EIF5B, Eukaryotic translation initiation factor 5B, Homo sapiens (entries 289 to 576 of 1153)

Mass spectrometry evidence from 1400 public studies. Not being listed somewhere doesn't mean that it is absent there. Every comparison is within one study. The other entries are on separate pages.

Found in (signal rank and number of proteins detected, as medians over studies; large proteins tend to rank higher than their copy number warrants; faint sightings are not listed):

bone marrow plasma cells; no. 680 of 4900 (2 studies, 320 to 1000)
A375 cells; no. 730 of 5800 (15 studies, middle half 600 to 930)
BT-474 cells; no. 740 of 5800 (4 studies, 240 to 1200)
P12-ICHIKAWA cells; no. 560 of 3300 (1 study)
SW620 cells; no. 690 of 5000 (6 studies, 310 to 1000)
RD cells; no. 850 of 7700 (2 studies, 520 to 1200)
HepG2 cells; no. 740 of 5800 (21 studies, middle half 620 to 1100)
UM-UC-3 cells; no. 630 of 4100 (2 studies, 590 to 660)
LUHMES cells; no. 670 of 4700 (2 studies, 520 to 830)
A2780 cells; no. 840 of 7300 (3 studies, 730 to 1500)
LN-229 cells; no. 520 of 2900 (1 study)
HGEK-16 gingival keratinocytes (Homo sapiens with Aggregatibacter actinomycetemcomitans); no. 570 of 3300 (1 study)
HEK293 cells; no. 730 of 5400 (53 studies, middle half 510 to 970)
HPDE cells; no. 500 of 2500 (1 study)
BJ-5ta cells; no. 800 of 6400 (1 study)
DLD-1 cells; no. 620 of 3800 (9 studies, middle half 470 to 700)
trophectoderm stem cells; no. 550 of 3000 (1 study)
HSB-2 cells; no. 580 of 3300 (1 study)
EGI-1 cells; no. 760 of 5800 (1 study)
HEK293A cells; no. 660 of 4400 (1 study)
LP-1 cells; no. 910 of 8100 (1 study)
Huh7 cells; no. 840 of 6900 (13 studies, middle half 630 to 950)
Calu-3 cells (Homo sapiens with Severe acute respiratory syndrome coronavirus 2); no. 870 of 7400 (4 studies, 120 to 1100)
OPM-2 cells; no. 920 of 8100 (1 study)
meibomian gland carcinoma cells; no. 620 of 3800 (1 study)
astrocytes (Homo sapiens with Human immunodeficiency virus 1 with Severe acute respiratory syndrome coronavirus 2); no. 760 of 5600 (1 study)
hippocampal graft (Homo sapiens with Mus musculus); no. 890 of 7600 (1 study)
Caco-2 cells; no. 690 of 4500 (7 studies, 500 to 1500)
A549-ACE2 cells (Homo sapiens with Severe acute respiratory syndrome-related coronavirus); no. 770 of 5700 (1 study)
metastatic pancreatic ductal adenocarcinoma tumor; no. 850 of 7000 (1 study)
BT-549 cells; no. 790 of 5900 (4 studies, 260 to 1300)
3D bone model; no. 600 of 3300 (1 study)
PC-3 cells; no. 790 of 5800 (10 studies, middle half 430 to 1000)
pluripotent stem cell-derived neurons; no. 660 of 4100 (1 study)
fibroblasts; no. 790 of 5700 (6 studies, 250 to 1500)
iPSC-derived cardioids; no. 710 of 4600 (1 study)
WM-266-4 cells; no. 520 of 2500 (1 study)
THP-1 cells (Homo sapiens with Semliki Forest virus); no. 750 of 4900 (1 study)
CA1 region of hippocampus; no. 780 of 5300 (1 study)
LOUCY cells; no. 650 of 3600 (1 study)
pancreatic islets; no. 740 of 4700 (3 studies, 720 to 2900)
Flp-In 293 cells; no. 940 of 7700 (1 study)
bone marrow stromal stem cells; no. 660 of 3700 (1 study)
WI-38 cells; no. 540 of 2500 (1 study)
BT-20 cells; no. 840 of 6000 (2 studies, 360 to 1300)
WPMY-1 cells; no. 600 of 3100 (1 study)
bone marrow reticulocytes; no. 450 of 1700 (1 study)
ARPE-19 cells; no. 880 of 6600 (2 studies, 400 to 1400)
AML cells; no. 830 of 5800 (4 studies, 130 to 1800)
MEG-01 cells; no. 930 of 7300 (2 studies, 340 to 1500)
PSN1 cells; no. 1000 of 8900 (1 study)
triple-negative breast cancer cells; no. 520 of 2300 (1 study)
SH-SY5Y cells; no. 930 of 7100 (15 studies, middle half 680 to 1300)
myoblasts (Homo sapiens with Zika virus); no. 640 of 3300 (1 study)
BT40 cells; no. 760 of 4600 (1 study)
SW1463 cells; no. 1000 of 8600 (1 study)
Caki-2 cells; no. 510 of 2100 (2 studies, 430 to 580)
SiHa cells (Homo sapiens with Human papillomavirus type 16); no. 700 of 3900 (1 study)
AMO-1 cells; no. 700 of 3900 (2 studies)
podocytes; no. 580 of 2700 (2 studies, 560 to 600)
T-REx-293 cells; no. 940 of 7100 (2 studies, 570 to 1300)
MKN45 cells; no. 560 of 2400 (1 study)
LS174T cells; no. 780 of 4700 (2 studies, 420 to 1100)
organotypic epidermis; no. 920 of 6700 (1 study)
HEK293 Flp-In cells; no. 1000 of 8400 (1 study)
Hs 578T cells; no. 850 of 5600 (2 studies, 390 to 1300)
myoblasts; no. 590 of 2700 (2 studies, 570 to 600)
Panc-1 cells; no. 850 of 5600 (8 studies, middle half 550 to 940)
bronchial epithelial cells; no. 690 of 3700 (3 studies, 490 to 880)
SK-HEP-1 cells; no. 690 of 3600 (1 study)
OVSAHO cells; no. 810 of 5000 (1 study)
THP-1 cells; no. 760 of 4400 (20 studies, middle half 600 to 1000)
neural progenitor cells; no. 870 of 5700 (5 studies, 560 to 1400)
Merkel cell carcinoma xenograft tumor (Homo sapiens with Mus musculus); no. 1200 of 11000 (1 study)
HPB-ALL cells; no. 660 of 3200 (1 study)
HFF-1 cells (Homo sapiens with Human betaherpesvirus 5); no. 820 of 5100 (1 study)
pancreatic tumor; no. 1000 of 8200 (2 studies, 920 to 1200)
NIH:OVCAR-3 cells; no. 810 of 4900 (1 study)
enteroids; no. 920 of 6300 (1 study)
KURAMOCHI cells; no. 830 of 5100 (1 study)
iPSC-derived cardiomyocyte differentiation culture; no. 770 of 4400 (1 study)
activated CD4+ T cells; no. 690 of 3400 (1 study)
RCC4 cells; no. 930 of 6300 (1 study)
PANC-1 and stellate cell co-culture; no. 560 of 2200 (1 study)
acute myeloid leukemia cells; no. 780 of 4300 (1 study)
LNCaP cells; no. 840 of 5000 (8 studies, middle half 730 to 970)
coronary artery endothelial cells; no. 740 of 3900 (4 studies, 320 to 1000)
hepatic stellate cells; no. 950 of 6400 (1 study)
BEAS-2B cells; no. 790 of 4400 (2 studies, 440 to 1100)
Calu-3 cells; no. 1000 of 7400 (2 studies, 990 to 1100)
OE33 cells; no. 810 of 4600 (2 studies, 410 to 1200)
luminal progenitor cells; no. 910 of 5800 (1 study)
ChiPS4 cells; no. 740 of 3900 (1 study)
MCF-7 cells; no. 780 of 4200 (35 studies, middle half 470 to 1100)
CD4+ T cells; no. 870 of 5200 (4 studies, 94 to 1800)
SUIT-2 cells; no. 580 of 2300 (2 studies, 460 to 700)
HaCaT cells; no. 760 of 3900 (7 studies, 110 to 940)
C-28/I2 cells; no. 750 of 3800 (1 study)
KCNR cells; no. 1100 of 8700 (1 study)
brown adipocytes; no. 670 of 3100 (1 study)
T24 cells; no. 810 of 4400 (4 studies, 150 to 1100)
liver spheroids; no. 940 of 5900 (1 study)
iPSC-derived neurons; no. 1000 of 6800 (6 studies, 360 to 1800)
iPSC-derived endothelial cells; no. 1000 of 6700 (1 study)
22Rv1 cells; no. 880 of 5100 (9 studies, middle half 470 to 1000)
pancreatic cancer cells; no. 980 of 6300 (3 studies, 520 to 1000)
RPTEC/TERT1 cells; no. 710 of 3300 (2 studies, 700 to 730)
C-33 A cells; no. 460 of 1400 (1 study)
MKL-1 cells (Homo sapiens with Merkel cell polyomavirus); no. 780 of 3900 (1 study)
Tig120 fibroblasts; no. 730 of 3500 (1 study)
CHME3 cells; no. 760 of 3800 (1 study)
VCaP cells; no. 990 of 6300 (2 studies, 620 to 1400)
BxPC-3 cells; no. 720 of 3300 (3 studies, 680 to 720)
SK-MEL-2 cells; no. 1000 of 6600 (1 study)
C3A cells; no. 740 of 3400 (1 study)
pluripotent stem cells; no. 950 of 5600 (1 study)
coronary artery smooth muscle cells; no. 760 of 3600 (2 studies, 590 to 920)
HFF-1 cells; no. 860 of 4700 (4 studies, 770 to 1500)
C1R cells; no. 600 of 2200 (1 study)
MAST109 cells; no. 1200 of 8700 (1 study)
RT-112 cells; no. 640 of 2600 (2 studies, 560 to 720)
THP-1 macrophages; no. 880 of 4800 (8 studies, middle half 670 to 1100)
neural stem cells; no. 1200 of 8400 (2 studies, 1100 to 1200)
HEL cells; no. 940 of 5500 (1 study)
naive T cells; no. 940 of 5400 (1 study)
ovarian tumor; no. 1100 of 7300 (3 studies, 920 to 1800)
heart left ventricle; no. 950 of 5500 (3 studies, 870 to 2000)
HPAF-II cells; no. 670 of 2700 (3 studies, 600 to 680)
umbilical vein endothelial cells; no. 830 of 4100 (6 studies, 650 to 1100)
NUGC-4 cells; no. 620 of 2300 (1 study)
PNT1A cells; no. 940 of 5300 (1 study)
MKN cells; no. 610 of 2200 (1 study)
NUGC cells; no. 620 of 2200 (1 study)
hematopoietic stem cells; no. 770 of 3500 (1 study)
CaOV3 cells; no. 930 of 5000 (1 study)
HPAC cells; no. 640 of 2400 (3 studies, 310 to 990)
N/TERT-1 keratinocytes; no. 1100 of 6900 (1 study)
synovial fibroblasts; no. 840 of 4100 (2 studies, 760 to 910)
LX-2 cells; no. 1100 of 7300 (2 studies, 750 to 1500)
IMR-32 cells; no. 740 of 3200 (1 study)
glioma stem cells; no. 1100 of 7000 (3 studies, 240 to 1400)
lung microvascular endothelial cells; no. 900 of 4600 (1 study)
memory T cells; no. 980 of 5500 (1 study)
Huh7 cells (Homo sapiens with SARS coronavirus); no. 1100 of 6500 (1 study)
HFE cells; no. 540 of 1700 (1 study)
induced regulatory T cells; no. 780 of 3500 (1 study)
RMG-1 cells; no. 670 of 2500 (1 study)
ovarian carcinoma; no. 880 of 4400 (1 study)
brain microvascular endothelial cells; no. 930 of 4900 (5 studies, 750 to 1200)
KM12SM cells; no. 1100 of 6700 (1 study)
Ewing sarcoma cells; no. 1100 of 7300 (1 study)
epidermis of skin equivalent; no. 810 of 3700 (1 study)
VL-17A cells; no. 1100 of 6100 (1 study)
Mast97 cells; no. 1300 of 8700 (1 study)
imBMEP-A cells; no. 800 of 3500 (1 study)
prefrontal cortex; no. 1300 of 8500 (1 study)
CD8+ CAR-T cells; no. 1100 of 6400 (1 study)
H460 cells; no. 940 of 4800 (2 studies, 850 to 1000)
telencephalic organoids; no. 1000 of 5900 (1 study)
bone marrow mesenchymal stem cells; no. 860 of 4000 (3 studies, 340 to 1200)
cholangiocytes; no. 1200 of 7500 (1 study)
endothelial colony forming cells; no. 1200 of 8300 (1 study)
THP-1 cells (Homo sapiens with Mycobacterium marinum); no. 760 of 3100 (1 study)
NCI-H23 cells; no. 1000 of 5400 (2 studies, 570 to 1500)
OVCAR-3 cells; no. 1200 of 7300 (3 studies, 670 to 1400)
cultured adipocytes; no. 1100 of 6000 (1 study)
NCI-H660 cells; no. 1400 of 9500 (1 study)
WaGa cells (Homo sapiens with Merkel cell polyomavirus); no. 900 of 4200 (1 study)
SU-DIPGXIII cells; no. 720 of 2600 (1 study)
HCC827 cells; no. 950 of 4500 (2 studies, 470 to 1400)
blood platelets; no. 860 of 3700 (2 studies, 360 to 1300)
T cells; no. 890 of 4000 (7 studies, 290 to 1400)
choroid plexus organoids; no. 1100 of 6300 (1 study)
DU145 cells; no. 1100 of 6200 (2 studies, 960 to 1300)
ALL-SIL cells; no. 820 of 3300 (1 study)
RPE1 cells; no. 790 of 3000 (5 studies, 370 to 1600)
SK-MEL-239 cells; no. 980 of 4700 (1 study)
Capan-2 cells; no. 700 of 2400 (3 studies, 580 to 780)
PL45 cells; no. 720 of 2500 (1 study)
Burkitt lymphoma tumor; no. 1000 of 4900 (1 study)
dental pulp stem cells; no. 950 of 4400 (1 study)
hCMEC/D3 cells; no. 1100 of 5500 (2 studies)
glioblastoma tumor; no. 810 of 3100 (1 study)
cerebral organoids; no. 1100 of 5700 (8 studies, middle half 900 to 1200)
keratinocytes; no. 930 of 4100 (6 studies, 380 to 1500)
iPSC-derived cardiomyocytes; no. 990 of 4600 (8 studies, middle half 830 to 1200)
stem cell-derived islets; no. 1000 of 4700 (1 study)
DKFZ-BT66 cells; no. 1100 of 5700 (1 study)
KM12C cells; no. 1200 of 6800 (1 study)
kidney tubulointerstitium; no. 1200 of 6800 (1 study)
AC16 cells; no. 1200 of 6500 (2 studies, 1100 to 1200)
differentiated neural progenitor cells; no. 1100 of 5900 (1 study)
prostate cancer organoids; no. 1200 of 7100 (1 study)
HEK293T cells (Homo sapiens with Human immunodeficiency virus 2); no. 420 of 820 (1 study)
induced neurons; no. 1100 of 5900 (5 studies, 920 to 1600)
double-positive cells; no. 1100 of 5800 (1 study)
NCI-H1650 cells; no. 860 of 3300 (1 study)
SGBS preadipocytes; no. 760 of 2600 (1 study)
small airway; no. 770 of 2600 (1 study)
iPSC-derived astrocytes; no. 1200 of 6800 (4 studies, 820 to 2200)
dermal fibroblasts; no. 1100 of 5300 (10 studies, middle half 800 to 1400)
SUP-T1 cells; no. 790 of 2700 (2 studies, 690 to 880)
astrocytes; no. 1100 of 4800 (2 studies, 740 to 1400)
HMC3 cells; no. 1400 of 8100 (2 studies, 680 to 2100)
retinal pigment epithelium; no. 1300 of 7100 (1 study)
KGN cells; no. 990 of 4100 (3 studies, 640 to 1200)
H226 cells; no. 870 of 3100 (1 study)
OMM2.5 cells; no. 900 of 3400 (1 study)
prostate cancer cells; no. 1000 of 4500 (4 studies, 340 to 2400)
MelJuSo cells; no. 1100 of 5000 (2 studies, 970 to 1300)
CD8+ T cells; no. 810 of 2600 (3 studies, 450 to 1300)
pancreatic stellate cells; no. 830 of 2800 (2 studies, 720 to 940)
SNU-387 cells; no. 1300 of 6300 (2 studies, 930 to 1600)
esophagus; no. 830 of 2800 (6 studies, 690 to 1500)
skin fibroblasts; no. 1000 of 4100 (9 studies, middle half 700 to 1100)
cortical organoids; no. 1100 of 4900 (4 studies, 380 to 1500)
ABC-1 cells; no. 920 of 3300 (1 study)
pancreas; no. 960 of 3600 (6 studies, 820 to 2500)
Huh7 xenograft tumor (Homo sapiens with Mus musculus); no. 1100 of 4400 (1 study)
pleura; no. 1200 of 5500 (1 study)
143B cells; no. 1100 of 4500 (1 study)
CFPAC-1 cells; no. 760 of 2200 (2 studies, 550 to 970)
intrahepatic cholangiocarcinoma cell lines; no. 840 of 2700 (1 study)
KARPAS-45 cells; no. 950 of 3400 (1 study)
cancer-associated fibroblasts; no. 1300 of 6700 (2 studies, 320 to 2400)
BT12 cells; no. 800 of 2400 (1 study)
NCI-H292 cells; no. 1300 of 6000 (1 study)
aortic smooth muscle cells; no. 1200 of 5300 (1 study)
mature monocyte-derived dendritic cells (Homo sapiens with human herpesvirus 1); no. 1000 of 3800 (1 study)
skin-derived mast cells; no. 1100 of 4100 (1 study)
PeTa cells; no. 1000 of 3700 (1 study)
intestinal epithelial cell monolayers; no. 1200 of 5500 (1 study)
LPS141 cells; no. 1400 of 6600 (1 study)
Ishikawa cells; no. 1200 of 5400 (2 studies, 590 to 1900)
breast cell lines; no. 810 of 2300 (1 study)
SK-N-SH cells (Homo sapiens with West Nile virus); no. 950 of 3200 (1 study)
H1975 cells; no. 920 of 3000 (1 study)
CD4+CCR6+ T cells; no. 1200 of 5000 (1 study)
synovial membrane; no. 1400 of 7000 (1 study)
peripheral blood leukemia cells; no. 1300 of 5600 (3 studies, 1200 to 1300)
SK-N-SH cells (Homo sapiens with Japanese encephalitis virus); no. 960 of 3200 (1 study)
sperm; no. 1200 of 5000 (5 studies, 430 to 2600)
HEK293T cells (Homo sapiens with Human immunodeficiency virus 1); no. 480 of 800 (1 study)
peripheral blood AML blasts; no. 1300 of 5500 (1 study)
A431 cells; no. 1300 of 6200 (4 studies, 940 to 1600)
H1944 cells; no. 880 of 2700 (1 study)
bone marrow mesenchymal progenitor cells; no. 1000 of 3500 (1 study)
stem cell-derived cardiomyocyte aggregates; no. 1100 of 4000 (1 study)
iPSC-derived cortical neurons; no. 1300 of 5500 (2 studies)
breast tumor; no. 1200 of 4600 (5 studies, 1000 to 3200)
neurons; no. 1300 of 5800 (1 study)
midbrain organoids; no. 1200 of 4400 (2 studies, 870 to 1400)
Caki-1 cells; no. 820 of 2200 (3 studies, 420 to 880)
myospheres; no. 880 of 2500 (1 study)
patient-derived tumoroids; no. 1500 of 6600 (1 study)
AGS cells; no. 1300 of 5300 (3 studies, 1200 to 1500)
2102Ep cells; no. 1000 of 3200 (1 study)
exocrine pancreas; no. 1400 of 5800 (2 studies, 760 to 2000)
peripheral blood mononuclear cells; no. 1400 of 5900 (5 studies, 370 to 1900)
microglia; no. 1600 of 7200 (1 study)
liver metastasis; no. 1500 of 7000 (1 study)
granulosa cells; no. 1200 of 4000 (4 studies, 600 to 1400)
colorectal cancer organoids; no. 1500 of 6200 (3 studies, 79 to 1900)
myotubes; no. 930 of 2500 (3 studies, 710 to 1200)
adipose-derived stem cells; no. 1000 of 3100 (1 study)
peripheral blood leukocytes; no. 1200 of 4100 (1 study)
CuFi-5 cells; no. 1100 of 3700 (1 study)
lung adenocarcinoma cells; no. 1600 of 7100 (2 studies, 580 to 2600)
thymus; no. 1000 of 3100 (1 study)
lung tumor; no. 1300 of 4700 (5 studies, 610 to 3600)
SK-N-SH cells; no. 1100 of 3300 (1 study)
iPSC-derived podocytes; no. 1100 of 3400 (1 study)
neuroepithelial stem cells; no. 1100 of 3200 (1 study)
melanoma; no. 1600 of 7300 (3 studies, 700 to 2500)
honeycomb cyst airway; no. 1100 of 3500 (1 study)
T47D cells; no. 1200 of 4300 (8 studies, middle half 970 to 1500)
bone marrow; no. 1200 of 3800 (2 studies, 680 to 1700)
exocrine pancreas parenchyma; no. 1500 of 5900 (1 study)
embryo; no. 660 of 1200 (1 study)
786-O cells; no. 840 of 1900 (2 studies, 830 to 860)
skeletal muscle myotubes; no. 1100 of 3400 (2 studies, 570 to 1700)
diffuse intrinsic pontine glioma cells; no. 1000 of 2600 (1 study)
OV231 cells; no. 1700 of 7200 (1 study)
oral squamous cell carcinoma; no. 1300 of 4600 (1 study)
OMM2.3 cells; no. 1100 of 3300 (1 study)
monocyte-derived mature dendritic cells (Homo sapiens with Human alphaherpesvirus 1); no. 1200 of 3900 (1 study)
bone marrow mesenchymal stromal cells; no. 1400 of 4800 (2 studies, 780 to 2000)
skin organoid epidermis; no. 1700 of 7100 (1 study)